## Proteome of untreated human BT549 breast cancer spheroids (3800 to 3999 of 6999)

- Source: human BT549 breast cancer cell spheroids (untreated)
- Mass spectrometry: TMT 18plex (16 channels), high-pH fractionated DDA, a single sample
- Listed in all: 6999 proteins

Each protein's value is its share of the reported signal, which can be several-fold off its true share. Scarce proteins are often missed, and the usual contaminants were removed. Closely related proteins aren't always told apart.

Rank	Gene	Accession	Name	Abundance (ppm)
3800	LTV1	Q96GA3	Protein LTV1 homolog	30
3801	TMEM205	Q6UW68	Transmembrane protein 205	30
3802	ADAM9	Q13443	Disintegrin and metalloproteinase domain-containing protein 9	30
3803	TMEM63B	Q5T3F8	Mechanosensitive cation channel TMEM63B	30
3804	BCCIP	Q9P287	BRCA2 and CDKN1A-interacting protein	30
3805	SLC25A15	Q9Y619	Mitochondrial ornithine transporter 1	30
3806	ENPP1	P22413	Ectonucleotide pyrophosphatase/phosphodiesterase family member 1	30
3807	BMP2K	Q9NSY1	BMP-2-inducible protein kinase	30
3808	GNPAT	O15228	Dihydroxyacetone phosphate acyltransferase	30
3809	IVNS1ABP	Q9Y6Y0	Influenza virus NS1A-binding protein	30
3810	EMC4	Q5J8M3	ER membrane protein complex subunit 4	30
3811	TERF2	Q15554	Telomeric repeat-binding factor 2	30
3812	ADAM17	P78536	Disintegrin and metalloproteinase domain-containing protein 17	30
3813	EIF5A2	Q9GZV4	Eukaryotic translation initiation factor 5A-2	30
3814	PI4KA	P42356	Phosphatidylinositol 4-kinase alpha	30
3815	BID	P55957	BH3-interacting domain death agonist	30
3816	GABPA	Q06546	GA-binding protein alpha chain	30
3817	SNIP1	Q8TAD8	Smad nuclear-interacting protein 1	30
3818	BTAF1	O14981	TATA-binding protein-associated factor 172	30
3819	PTRH2	Q9Y3E5	Peptidyl-tRNA hydrolase 2, mitochondrial	30
3820	TMEM201	Q5SNT2	Transmembrane protein 201	29
3821	SPAG5	Q96R06	Sperm-associated antigen 5	29
3822	TIMM9	Q9Y5J7	Mitochondrial import inner membrane translocase subunit Tim9	29
3823	ARL8B	Q9NVJ2	ADP-ribosylation factor-like protein 8B	29
3824	SGSM3	Q96HU1	Small G protein signaling modulator 3	29
3825	BCR	P11274	Breakpoint cluster region protein	29
3826	CENPE	Q02224	Centromere-associated protein E	29
3827	WDR7	Q9Y4E6	WD repeat-containing protein 7	29
3828	UTP15	Q8TED0	U3 small nucleolar RNA-associated protein 15 homolog	29
3829	EXOSC4	Q9NPD3	Exosome complex component RRP41	29
3830	RIMOC1	A6NDU8	RAB7A-interacting MON1-CCZ1 complex subunit 1	29
3831	SLC20A2	Q08357	Sodium-dependent phosphate transporter 2	29
3832	LCLAT1	Q6UWP7	Lysocardiolipin acyltransferase 1	29
3833	RASA3	Q14644	Ras GTPase-activating protein 3	29
3834	GPRIN1	Q7Z2K8	G protein-regulated inducer of neurite outgrowth 1	29
3835	CTDP1	Q9Y5B0	RNA polymerase II subunit A C-terminal domain phosphatase	29
3836	CCPG1	Q9ULG6	Cell cycle progression protein 1	29
3837	GCC1	Q96CN9	GRIP and coiled-coil domain-containing protein 1	29
3838	NDUFS4	O43181	NADH dehydrogenase [ubiquinone] iron-sulfur protein 4, mitochondrial	29
3839	PPM1F	P49593	Protein phosphatase 1F	29
3840	THBS3	P49746	Thrombospondin-3	29
3841	ATF1	P18846	Cyclic AMP-dependent transcription factor ATF-1	29
3842	CAMK4	Q16566	Calcium/calmodulin-dependent protein kinase type IV	29
3843	EMC3	Q9P0I2	ER membrane protein complex subunit 3	29
3844	BDH2	Q9BUT1	Dehydrogenase/reductase SDR family member 6	29
3845	JUNB	P17275	Transcription factor JunB	29
3846	PTGFRN	Q9P2B2	Prostaglandin F2 receptor negative regulator	29
3847	INCENP	Q9NQS7	Inner centromere protein	29
3848	DNAJB12	Q9NXW2	DnaJ homolog subfamily B member 12	29
3849	XPO6	Q96QU8	Exportin-6	29
3850	CMC1	Q7Z7K0	COX assembly mitochondrial protein homolog	29
3851	NUDT12	Q9BQG2	NAD-capped RNA hydrolase NUDT12	29
3852	ADAM15	Q13444	Disintegrin and metalloproteinase domain-containing protein 15	29
3853	CMSS1	Q9BQ75	Protein CMSS1	29
3854	TRIM4	Q9C037	E3 ubiquitin-protein ligase TRIM4	29
3855	MBOAT2	Q6ZWT7	Membrane-bound glycerophospholipid O-acyltransferase 2	29
3856	NAGLU	P54802	Alpha-N-acetylglucosaminidase	29
3857	ERLEC1	Q96DZ1	Endoplasmic reticulum lectin 1	29
3858	SMARCAL1	Q9NZC9	SWI/SNF-related matrix-associated actin-dependent regulator of chromatin subfamily A-like protein 1	29
3859	TMEM87B	Q96K49	Transmembrane protein 87B	29
3860	TPD52L1	Q16890	Tumor protein D53	29
3861	GNAQ	P50148	Guanine nucleotide-binding protein G(q) subunit alpha	29
3862	DCAF13	Q9NV06	DDB1- and CUL4-associated factor 13	29
3863	MPG	P29372	DNA-3-methyladenine glycosylase	29
3864	CFB	P00751	Complement factor B	29
3865	CWC15	Q9P013	Spliceosome-associated protein CWC15 homolog	29
3866	RETREG3	Q86VR2	Reticulophagy regulator 3	29
3867	JAGN1	Q8N5M9	Protein jagunal homolog 1	29
3868	UTP4	Q969X6	U3 small nucleolar RNA-associated protein 4 homolog	29
3869	SAP130	Q9H0E3	Histone deacetylase complex subunit SAP130	29
3870	CLMN	Q96JQ2	Calmin	29
3871	GOLM2	Q6P4E1	Protein GOLM2	29
3872	GNG5	P63218	Guanine nucleotide-binding protein G(I)/G(S)/G(O) subunit gamma-5	29
3873	RBFOX3	A6NFN3	RNA binding protein fox-1 homolog 3	29
3874	CDK12	Q9NYV4	Cyclin-dependent kinase 12	29
3875	SETDB1	Q15047	Histone-lysine N-methyltransferase SETDB1	29
3876	BAD	Q92934	Bcl2-associated agonist of cell death	29
3877	GATB	O75879	Glutamyl-tRNA(Gln) amidotransferase subunit B, mitochondrial	29
3878	CFAP20	Q9Y6A4	Cilia- and flagella-associated protein 20	28
3879	GPAT4	Q86UL3	Glycerol-3-phosphate acyltransferase 4	28
3880	PIP4P1	Q86T03	Type 1 phosphatidylinositol 4,5-bisphosphate 4-phosphatase	28
3881	WDR81	Q562E7	WD repeat-containing protein 81	28
3882	SETD2	Q9BYW2	Histone-lysine N-methyltransferase SETD2	28
3883	CUTC	Q9NTM9	Copper homeostasis protein cutC homolog	28
3884	ZBTB8OS	Q8IWT0	Protein archease	28
3885	CEP250	Q9BV73	Centrosome-associated protein CEP250	28
3886	TDRD7	Q8NHU6	Tudor domain-containing protein 7	28
3887	ZNF148	Q9UQR1	Zinc finger protein 148	28
3888	RRP7A	Q9Y3A4	Ribosomal RNA-processing protein 7 homolog A	28
3889	DUS3L	Q96G46	tRNA-dihydrouridine(47) synthase [NAD(P)(+)]-like	28
3890	CCDC90B	Q9GZT6	Coiled-coil domain-containing protein 90B, mitochondrial	28
3891	ABCA3	Q99758	Phospholipid-transporting ATPase ABCA3	28
3892	MTIF3	Q9H2K0	Translation initiation factor IF-3, mitochondrial	28
3893	TTF2	Q9UNY4	Transcription termination factor 2	28
3894	DMXL1	Q9Y485	DmX-like protein 1	28
3895	PI4KB	Q9UBF8	Phosphatidylinositol 4-kinase beta	28
3896	UBQLN1	Q9UMX0	Ubiquilin-1	28
3897	TTC19	Q6DKK2	Tetratricopeptide repeat protein 19, mitochondrial	28
3898	MICAL1	Q8TDZ2	[F-actin]-monooxygenase MICAL1	28
3899	IL1RAP	Q9NPH3	Interleukin-1 receptor accessory protein	28
3900	ZDHHC20	Q5W0Z9	Palmitoyltransferase ZDHHC20	28
3901	RBCK1	Q9BYM8	RanBP-type and C3HC4-type zinc finger-containing protein 1	28
3902	RHBDD2	Q6NTF9	Rhomboid domain-containing protein 2	28
3903	LRCH3	Q96II8	DISP complex protein LRCH3	28
3904	MLF2	Q15773	Myeloid leukemia factor 2	28
3905	AURKA	O14965	Aurora kinase A	28
3906	NUBP2	Q9Y5Y2	Cytosolic Fe-S cluster assembly factor NUBP2	28
3907	ACBD5	Q5T8D3	Acyl-CoA-binding domain-containing protein 5	28
3908	SEC24B	O95487	Protein transport protein Sec24B	28
3909	GFM2	Q969S9	Ribosome-releasing factor 2, mitochondrial	28
3910	MT-ND4	P03905	NADH-ubiquinone oxidoreductase chain 4	28
3911	BIN3	Q9NQY0	Bridging integrator 3	28
3912	POLD3	Q15054	DNA polymerase delta subunit 3	28
3913	DSN1	Q9H410	Kinetochore-associated protein DSN1 homolog	28
3914	PEG10	Q86TG7	Retrotransposon-derived protein PEG10	28
3915	NTMT1	Q9BV86	N-terminal Xaa-Pro-Lys N-methyltransferase 1	28
3916	MRPL53	Q96EL3	Large ribosomal subunit protein mL53	28
3917	ERG28	Q9UKR5	Ergosterol biosynthetic protein 28 homolog	28
3918	PIBF1	Q8WXW3	Progesterone-induced-blocking factor 1	28
3919	POMK	Q9H5K3	Protein O-mannose kinase	28
3920	SLC1A4	P43007	Neutral amino acid transporter A	28
3921	PAIP2	Q9BPZ3	Polyadenylate-binding protein-interacting protein 2	28
3922	QSOX1	O00391	Sulfhydryl oxidase 1	28
3923	C2CD5	Q86YS7	C2 domain-containing protein 5	28
3924	TMEM209	Q96SK2	Transmembrane protein 209	28
3925	CCDC134	Q9H6E4	Coiled-coil domain-containing protein 134	28
3926	ZNF208	O43345	Zinc finger protein 208	28
3927	CHPF2	Q9P2E5	Chondroitin sulfate glucuronyltransferase	28
3928	NCOA4	Q13772	Nuclear receptor coactivator 4	28
3929	PLSCR3	Q9NRY6	Phospholipid scramblase 3	28
3930	RPS6KA2	Q15349	Ribosomal protein S6 kinase alpha-2	28
3931	FAM136A	Q96C01	Protein FAM136A	28
3932	CDC123	O75794	Translation initiation factor eIF2 assembly protein	28
3933	TDRKH	Q9Y2W6	Tudor and KH domain-containing protein	28
3934	PFKFB3	Q16875	6-phosphofructo-2-kinase/fructose-2,6-bisphosphatase 3	28
3935	DNM1	Q05193	Dynamin-1	28
3936	PITHD1	Q9GZP4	PITH domain-containing protein 1	27
3937	ADI1	Q9BV57	Acireductone dioxygenase	27
3938	TBC1D2B	Q9UPU7	TBC1 domain family member 2B	27
3939	METTL14	Q9HCE5	N(6)-adenosine-methyltransferase non-catalytic subunit METTL14	27
3940	GTPBP1	O00178	GTP-binding protein 1	27
3941	NDUFAF1	Q9Y375	Complex I intermediate-associated protein 30, mitochondrial	27
3942	SLU7	O95391	Pre-mRNA-splicing factor SLU7	27
3943	SLMAP	Q14BN4	Sarcolemmal membrane-associated protein	27
3944	ENDOG	Q14249	Endonuclease G, mitochondrial	27
3945	SLC39A11	Q8N1S5	Zinc transporter ZIP11	27
3946	TK2	O00142	Thymidine kinase 2, mitochondrial	27
3947	SRCAP	Q6ZRS2	Helicase SRCAP	27
3948	TOMM20	Q15388	Mitochondrial import receptor subunit TOM20 homolog	27
3949	ZNF629	Q9UEG4	Zinc finger protein 629	27
3950	NF2	P35240	Merlin	27
3951	KIF1C	O43896	Kinesin-like protein KIF1C	27
3952	DIAPH2	O60879	Protein diaphanous homolog 2	27
3953	ERI1	Q8IV48	3'-5' exoribonuclease 1	27
3954	MCAM	P43121	Cell surface glycoprotein MUC18	27
3955	STX16	O14662	Syntaxin-16	27
3956	BCKDK	O14874	Branched-chain alpha-ketoacid dehydrogenase kinase	27
3957	PYM1	Q9BRP8	Partner of Y14 and mago	27
3958	TGFBRAP1	Q8WUH2	Transforming growth factor-beta receptor-associated protein 1	27
3959	ZFYVE19	Q96K21	Abscission/NoCut checkpoint regulator	27
3960	TRIP6	Q15654	Thyroid receptor-interacting protein 6	27
3961	TMEM167B	Q9NRX6	Protein kish-B	27
3962	USP34	Q70CQ2	Ubiquitin carboxyl-terminal hydrolase 34	27
3963	SAMD9	Q5K651	Sterile alpha motif domain-containing protein 9	27
3964	ZNFX1	Q9P2E3	NFX1-type zinc finger-containing protein 1	27
3965	TAF7	Q15545	Transcription initiation factor TFIID subunit 7	27
3966	TSPAN6	O43657	Tetraspanin-6	27
3967	KIAA1671	Q9BY89	Uncharacterized protein KIAA1671	27
3968	ZFYVE26	Q68DK2	Zinc finger FYVE domain-containing protein 26	27
3969	TMEM245	Q9H330	Transmembrane protein 245	27
3970	RAD1	O60671	Cell cycle checkpoint protein RAD1	27
3971	STS	P08842	Steryl-sulfatase	27
3972	ITSN1	Q15811	Intersectin-1	27
3973	ITGA10	O75578	Integrin alpha-10	27
3974	RALGAPA1	Q6GYQ0	Ral GTPase-activating protein subunit alpha-1	27
3975	HAUS6	Q7Z4H7	HAUS augmin-like complex subunit 6	27
3976	SLAIN2	Q9P270	SLAIN motif-containing protein 2	27
3977	CCM2	Q9BSQ5	Cerebral cavernous malformations 2 protein	27
3978	SNED1	Q8TER0	Sushi, nidogen and EGF-like domain-containing protein 1	27
3979	DVL3	Q92997	Segment polarity protein dishevelled homolog DVL-3	27
3980	DCTN6	O00399	Dynactin subunit 6	27
3981	AFF4	Q9UHB7	AF4/FMR2 family member 4	27
3982	CDC37L1	Q7L3B6	Hsp90 co-chaperone Cdc37-like 1	27
3983	MRPL30	Q8TCC3	Large ribosomal subunit protein uL30m	27
3984	RNF114	Q9Y508	E3 ubiquitin-protein ligase RNF114	27
3985	RARS2	Q5T160	Probable arginine--tRNA ligase, mitochondrial	27
3986	KDELR3	O43731	ER lumen protein-retaining receptor 3	27
3987	SLC25A46	Q96AG3	Mitochondrial outer membrane protein SLC25A46	27
3988	ACE	P12821	Angiotensin-converting enzyme	26
3989	PRMT3	O60678	Protein arginine N-methyltransferase 3	26
3990	FANCD2	Q9BXW9	Fanconi anemia group D2 protein	26
3991	ATPAF2	Q8N5M1	ATP synthase mitochondrial F1 complex assembly factor 2	26
3992	AFG2A	Q8NB90	ATPase family gene 2 protein homolog A	26
3993	PHF2	O75151	Lysine-specific demethylase PHF2	26
3994	SSBP3	Q9BWW4	Single-stranded DNA-binding protein 3	26
3995	PREB	Q9HCU5	Guanine nucleotide-exchange factor SEC12	26
3996	SORL1	Q92673	Sortilin-related receptor	26
3997	ZNF687	Q8N1G0	Zinc finger protein 687	26
3998	USE1	Q9NZ43	Vesicle transport protein USE1	26
3999	EHMT2	Q96KQ7	Histone-lysine N-methyltransferase EHMT2	26